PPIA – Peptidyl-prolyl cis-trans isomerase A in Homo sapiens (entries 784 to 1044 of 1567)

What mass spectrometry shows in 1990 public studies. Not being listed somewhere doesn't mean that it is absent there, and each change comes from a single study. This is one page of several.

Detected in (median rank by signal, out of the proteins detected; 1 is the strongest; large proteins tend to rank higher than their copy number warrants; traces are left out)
prefrontal cortex: #94 of 1600 (3 studies, 17 to 270)
mammary epithelial and breast cancer cell lines: #150 of 4300 (1 study)
right atrial appendage: #150 of 3900 (1 study)
SW1710 cells: #120 of 2500 (1 study)
intestine: #120 of 2400 (2 studies, 45 to 190)
gastric tumor tissue: #92 of 1500 (1 study)
neural retina: #68 of 810 (1 study)
epidermis: #77 of 1000 (5 studies, 46 to 130)
coronary artery smooth muscle cells: #150 of 4000 (1 study)
dental plaque (microbial community with Homo sapiens): #120 of 2500 (1 study)
right ventricle myocardium: #130 of 2600 (1 study)
cortex-derived Silk-Ovarioids: #60 of 580 (1 study)
left ventricle myocardium: #130 of 2700 (3 studies, 37 to 360)
iPSC-derived neural cells: #230 of 8300 (1 study)
A549 cells (Homo sapiens with Human adenovirus C serotype 5): #190 of 5600 (1 study)
pancreatic stroma: #120 of 2000 (1 study)
iPSC-derived skeletal muscle cells: #89 of 1200 (1 study)
medulla-derived Silk-Ovarioids: #63 of 580 (1 study)
interventricular septum: #190 of 5400 (1 study)
gastric tumor stroma: #100 of 1500 (1 study)
embryo: #93 of 1200 (1 study)
semen: #96 of 1300 (2 studies, 26 to 170)
cartilage: #69 of 620 (1 study)
urinary bladder: #150 of 3100 (2 studies, 73 to 230)
hair shaft: #58 of 440 (3 studies, 27 to 67)
outer annulus fibrosus: #110 of 1500 (1 study)
SUIT-2.028 cells: #120 of 1700 (1 study)
liver spheroids: #170 of 3700 (2 studies, 120 to 220)
TIG-3 cells: #230 of 6700 (1 study)
mammary gland: #87 of 950 (1 study)
decidua: #120 of 1900 (1 study)
mural thrombus: #120 of 1700 (1 study)
temporal artery: #180 of 4200 (1 study)
K029A cells: #230 of 6600 (1 study)
small intestine epithelium: #85 of 890 (1 study)
alveoli: #110 of 1400 (1 study)
RD cells (Homo sapiens with Enterovirus A71): #150 of 2600 (1 study)
articular cartilage: #72 of 630 (3 studies, 38 to 120)
skeletal muscle organoids: #87 of 920 (1 study)
uterosacral ligament: #85 of 870 (1 study)
heart left ventricle: #160 of 3100 (5 studies, 140 to 650)
brain parenchyma: #69 of 570 (1 study)
sweat: #88 of 920 (2 studies, 84 to 92)
Flp-In T-REx 293 cells: #270 of 8300 (1 study)
sperm: #150 of 2600 (9 studies, middle half 110 to 200)
temporal cortex: #200 of 4800 (2 studies, 190 to 220)
bone marrow stromal cells: #160 of 2800 (2 studies, 67 to 240)
prostate cancer cells: #200 of 4500 (4 studies, 14 to 470)
saliva: #69 of 540 (15 studies, middle half 54 to 80)
valve interstitial cells: #260 of 7600 (1 study)
endothelial cells: #160 of 2700 (2 studies, 25 to 290)
abdominal aorta: #74 of 600 (1 study)
blood: #93 of 950 (3 studies, 36 to 99)
cultured breast cell line: #250 of 6900 (1 study)
drain fluid: #120 of 1500 (1 study)
KM12L4a cells: #230 of 5600 (1 study)
saliva (microbial community with Homo sapiens): #100 of 1100 (1 study)
induced hepatocytes: #240 of 5900 (1 study)
myocardium: #170 of 2800 (1 study)
vertebra bone marrow: #230 of 5400 (1 study)
buccal epithelial cells: #67 of 440 (1 study)
coronary artery: #96 of 880 (1 study)
kidney stone: #65 of 400 (1 study)
maternal-fetal contact region: #110 of 1200 (1 study)
nasopharyngeal swab (Homo sapiens with Severe acute respiratory syndrome coronavirus 2): #33 of 100 (1 study)
sputum: #100 of 960 (5 studies, 60 to 140)
1BR3-hTERT cells: #280 of 7400 (1 study)
kidney tubules: #230 of 5000 (1 study)
oocytes: #140 of 1900 (1 study)
low-grade serous ovarian cancer cells: #190 of 3400 (1 study)
intervertebral disc: #130 of 1400 (1 study)
breast milk: #73 of 460 (1 study)
skin dermal-epidermal junction: #110 of 920 (1 study)
3D bone model: #200 of 3300 (1 study)
inner limiting membrane: #93 of 670 (1 study)
iris: #190 of 2800 (1 study)
bronchoalveolar lavage fluid (Homo sapiens with Severe acute respiratory syndrome coronavirus 2): #98 of 720 (1 study)
infected red blood cells (Plasmodium falciparum with Homo sapiens): #160 of 1900 (1 study)
intracellular in epithelial cells (Pseudomonas aeruginosa with Homo sapiens): #240 of 4200 (1 study)
myospheres: #190 of 2500 (1 study)
VM-Cub-1 cells: #180 of 2400 (1 study)
hepatocytes: #230 of 3500 (7 studies, 64 to 440)
chorionic villus: #100 of 680 (1 study)
heart: #190 of 2400 (6 studies, 32 to 310)
brain capillary: #78 of 390 (1 study)
nasal secretions: #150 of 1400 (1 study)
bile: #180 of 2000 (2 studies, 130 to 230)
glioblastoma stem cells: #220 of 2900 (2 studies, 41 to 400)
BPH1 cells: #160 of 1600 (1 study)
skull bone marrow: #270 of 4300 (1 study)
internal thoracic artery endothelial cells: #230 of 3000 (1 study)
placenta barrier model: #360 of 7000 (1 study)
vertebral bone marrow: #120 of 760 (1 study)
cerebral arteries: #91 of 430 (1 study)
lung fibroblasts on scaffold: #88 of 390 (1 study)
inner annulus fibrosus: #140 of 970 (1 study)
arterial media: #120 of 670 (1 study)
palmar fascia: #60 of 160 (1 study)
tooth dentine: #54 of 120 (1 study)
1411H cells: #230 of 2100 (1 study)
surgical drain fluid: #210 of 1700 (1 study)
wound fluid: #140 of 750 (1 study)
skeletal muscle: #240 of 2100 (17 studies, middle half 200 to 320)
follicular fluid: #160 of 980 (1 study)
N/TERT-1 keratinocytes: #440 of 6900 (1 study)
HFF cells infected with parasites (Toxoplasma gondii with Homo sapiens): #340 of 4000 (1 study)
NP/inner annulus fibrosus: #170 of 990 (1 study)
WM989-A6-G3 cells: #94 of 280 (1 study)
annulus fibrosus: #56 of 100 (1 study)
BJ fibroblasts: #290 of 2500 (1 study)
urothelial tumor cells: #360 of 3700 (1 study)
D283 Med cells: #570 of 9600 (1 study)
umbilical artery: #130 of 500 (1 study)
nucleus pulposus: #180 of 830 (1 study)
cervical squamous cell carcinoma cells: #500 of 6300 (1 study)
chorionic villi: #210 of 1100 (2 studies, 64 to 360)
NCI-H23 cells: #470 of 5400 (2 studies, 24 to 920)
ABC-1 cells: #370 of 3300 (1 study)
urothelial tumoroids: #400 of 3800 (1 study)
exhaled breath condensate (Homo sapiens with Mycobacterium tuberculosis): #100 of 240 (1 study)
muscle-tendon tissue: #360 of 3000 (1 study)
intracranial artery: #140 of 420 (1 study)
soleus muscle: #470 of 4700 (2 studies, 240 to 690)
midbrain organoids: #460 of 4400 (2 studies, 100 to 810)
fibroblasts (Homo sapiens with Human betaherpesvirus 5): #600 of 6900 (1 study)
peritoneum: #140 of 320 (1 study)
feces (microbial community with Homo sapiens): #300 of 1600 (1 study)
lymph: #120 of 250 (1 study)
mitral valve: #410 of 3000 (1 study)
platelet-rich fibrin: #110 of 180 (1 study)
HBLAK cells: #390 of 2400 (1 study)
type 1 skeletal muscle fibers: #350 of 1900 (1 study)
jaw bone: #110 of 190 (1 study)
MDA-MB-435 cells: #370 of 2000 (1 study)
aqueous humor: #230 of 740 (6 studies, 170 to 310)
skin epidermis: #130 of 240 (1 study)
skeletal muscle fibers: #400 of 2200 (7 studies, 97 to 780)
type 2 skeletal muscle fibers: #380 of 1900 (1 study)
urine: #280 of 1100 (11 studies, middle half 200 to 420)
cerebrospinal fluid (Homo sapiens with Streptococcus pneumoniae): #110 of 160 (1 study)
blood serum: #210 of 560 (5 studies, 130 to 370)
prostate tumor orthograft (Homo sapiens with Mus musculus): #480 of 3000 (1 study)
thrombus: #370 of 1800 (2 studies, 72 to 670)
MCF7-TR cells: #320 of 1300 (1 study)
appendix: #410 of 2000 (1 study)
RT-112 cells: #480 of 2600 (2 studies, 74 to 880)
synovial fluid: #190 of 400 (2 studies, 160 to 230)
cerebrospinal fluid: #280 of 800 (26 studies, middle half 210 to 370)
exhaled breath condensate: #160 of 270 (1 study)
gingival epithelial cells: #330 of 1100 (1 study)
vitreous humor: #260 of 600 (4 studies, 80 to 360)
peripheral nerve: #220 of 450 (1 study)
vagina (microbial community with Homo sapiens): #260 of 520 (1 study)
cerebral thrombus: #270 of 530 (1 study)
amniotic fluid cells: #500 of 1800 (3 studies, 28 to 560)
CHP-212 cells: #530 of 1900 (1 study)
blood plasma: #300 of 520 (18 studies, middle half 230 to 340)
bone marrow-derived mesenchymal stromal cells: #400 of 650 (1 study)
iPSC-derived cardioids: #1100 of 4600 (1 study)
SCC13 cells: #1200 of 4400 (1 study)
gingival fibroblasts (Homo sapiens with Human alphaherpesvirus 1): #2100 of 5200 (1 study)
hippocampal graft (Homo sapiens with Mus musculus): #4900 of 7600 (1 study)
NALM-6 cells: #5600 of 8100 (1 study)

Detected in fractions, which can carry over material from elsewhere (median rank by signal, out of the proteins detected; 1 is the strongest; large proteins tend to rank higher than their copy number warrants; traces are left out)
breast cancer cell lines, culture medium: #1 of 1500 (1 study)
SW480 cells, culture medium: #4 of 5100 (1 study)
THP-1 cells, culture medium: #3 of 2000 (1 study)
pancreatic ductal adenocarcinoma cells, secretome: #5 of 3100 (1 study)
HEK293F cells, cytosol: #5 of 2900 (1 study)
HD-MB03 cells, nucleus: #5 of 2200 (1 study)
neuroblastoma tumoroids, culture medium: #4 of 1200 (1 study)
LS1034 cells, culture medium: #9 of 5700 (1 study)
MDA-MB-231 cells, membranes: #9 of 4300 (1 study)
HCT116 cells, culture medium: #7 of 2500 (1 study)
T128 cells, cell surface: #8 of 2800 (1 study)
MDA-MB-231 cells, cytosol: #10 of 4200 (1 study)
pancreatic cells, culture medium: #3 of 370 (1 study)
naive pluripotent stem cells, chromatin: #12 of 5600 (1 study)
HIPEC cells, extracellular vesicles (Homo sapiens with Human betaherpesvirus 5): #8 of 2300 (1 study)
kidney organoids, cellular fraction: #11 of 4100 (1 study)
apoptotic bodies, extracellular vesicles: #9 of 2200 (1 study)
HIPEC cells, extracellular vesicles: #9 of 2200 (1 study)
NLF cells, plasma membrane: #13 of 4300 (1 study)
NGP cells, plasma membrane: #15 of 5500 (1 study)
MCF7 cells, cytosol: #6 of 810 (1 study)
seminal plasma, extracellular vesicles: #10 of 2200 (1 study)
NCI-H2081 cells, culture medium: #8 of 1400 (1 study)
LN-308 cells, culture medium: #7 of 1100 (1 study)
SiHa cells, cytoplasm: #10 of 2200 (1 study)
Expi293F cells, extracellular vesicles: #13 of 2900 (1 study)
brain microvascular endothelial cells, culture medium: #10 of 1700 (1 study)
iPSC-derived astrocytes, extracellular vesicles: #15 of 3600 (1 study)
C-33 A cells, cytoplasm: #12 of 2300 (1 study)
U2OS cells, mitochondria-enriched membranes: #16 of 3900 (1 study)
iPSC-derived astrocytes, extracellular vesicles (Homo sapiens with JC polyomavirus): #16 of 3600 (1 study)
HEK293 cells, cytosol: #12 of 2200 (2 studies, 10 to 15)
HEK293F cells, cytoplasm: #21 of 5700 (1 study)
Caco-2 cells, culture medium: #13 of 2000 (1 study)
HaCaT cells, culture medium: #10 of 1100 (3 studies, 3 to 27)
SK-N-BE(2)-C cells, plasma membrane: #21 of 4900 (1 study)
pancreatic cancer cells, culture medium: #11 of 1300 (1 study)
H3255 cells, culture medium: #9 of 840 (1 study)
U2OS cells, mitochondrial membranes: #19 of 3600 (1 study)
BLaER1 cells, chromatin: #22 of 4800 (1 study)
NB-EBC1 cells, plasma membrane: #23 of 5000 (1 study)
fetal cortex cerebroids, cellular CHAPS-soluble fraction: #17 of 2700 (1 study)
induced pluripotent stem cells, culture medium: #13 of 1600 (1 study)
HEK293 cells, soluble fraction: #23 of 4300 (1 study)
HEK293 cells, nucleoplasm: #22 of 3700 (2 studies, 17 to 26)
HEK293F cells, microsomes: #21 of 3500 (1 study)
K562 cells, NP-40-soluble fraction: #27 of 5400 (1 study)
kidney organoids, extracellular matrix: #22 of 3500 (1 study)
U937 cells, culture medium: #17 of 2100 (1 study)
umbilical vein endothelial cells, mitochondria (Homo sapiens with Acinetobacter baumannii): #19 of 2600 (1 study)
iPSC-derived motor neurons, synaptosomes: #22 of 3300 (1 study)
BEAS-2B cells, cytoplasm: #24 of 3800 (1 study)
tumoroids, culture medium: #11 of 760 (1 study)
pancreatic cancer stem cells, culture medium: #15 of 1400 (1 study)
1411H cells, culture medium: #13 of 990 (1 study)
glioblastoma cells, culture medium: #20 of 2300 (2 studies, 15 to 25)
K562 cells, lysosomal insoluble fraction: #25 of 3600 (1 study)
IMR-5 cells, plasma membrane: #29 of 4500 (1 study)
DOK cells, migrasomes: #21 of 2300 (1 study)
foreskin fibroblasts, cytoplasm: #34 of 5900 (1 study)
THP-1 macrophages, culture medium: #14 of 970 (3 studies, 7 to 28)
RKO cells, culture medium: #22 of 2200 (1 study)
HCC4006 cells, culture medium: #14 of 850 (1 study)
circulating angiogenic cells, culture medium: #16 of 1100 (1 study)
HCC4018 cells, culture medium: #19 of 1500 (1 study)
A549 cells, cytosol (Homo sapiens with Influenza A virus): #8 of 240 (1 study)
MIA PaCa-2 cells, culture medium: #27 of 2500 (3 studies, 15 to 80)
U2OS cells, nucleus: #30 of 3100 (1 study)
MCF7 cells, nucleus: #17 of 980 (1 study)
BxPC-3 cells, extracellular vesicles: #34 of 3600 (2 studies, 3 to 64)
NBL-S cells, plasma membrane: #40 of 4800 (1 study)
MEG-01 cells, secretome: #28 of 2300 (1 study)
fibroblasts, mitochondria-enriched membranes: #32 of 3100 (1 study)
liver, S9 fraction: #17 of 850 (1 study)
SH-SY5Y cells, plasma membrane: #40 of 4600 (1 study)
monocyte-derived macrophages, culture medium: #18 of 930 (1 study)
BxPC-3 cells, culture medium: #30 of 2600 (1 study)
SU-DHL-5 cells, chromatin: #35 of 3400 (1 study)
fibroblasts, cytosol: #48 of 6100 (1 study)
fibroblasts, cytosol (Homo sapiens with Murine respirovirus): #48 of 5900 (1 study)
umbilical vein endothelial cells, culture medium: #7 of 120 (1 study)
prostate cancer cells, culture medium: #38 of 3600 (2 studies, 8 to 69)
HUVEC, culture medium: #37 of 3100 (1 study)
16HBE14o- cells, microvesicles: #41 of 3800 (1 study)
white matter, extracellular vesicles: #40 of 3500 (1 study)
stomach, ultrafiltrate below 10 kDa: #28 of 1700 (1 study)
lung, soluble fraction: #33 of 2300 (1 study)
MDS-L cells, nucleus: #34 of 2400 (1 study)
frontal cortex, aggregate-depleted supernatant: #28 of 1500 (1 study)
nasal epithelial cells, mucus: #45 of 4000 (1 study)
activated naive B cells, cytoplasm: #17 of 560 (1 study)
T-47D cells, extracellular vesicles: #19 of 690 (1 study)
KE-37 cells, centrosomes: #40 of 3000 (1 study)
MCF-7 cells, culture medium: #18 of 580 (1 study)
LN-18 cells, culture medium: #17 of 510 (1 study)
PANC-1 cells, extracellular vesicles: #38 of 2500 (1 study)
HNSCC cell lines, culture medium: #42 of 3000 (1 study)
A431 cells, culture medium: #26 of 1100 (1 study)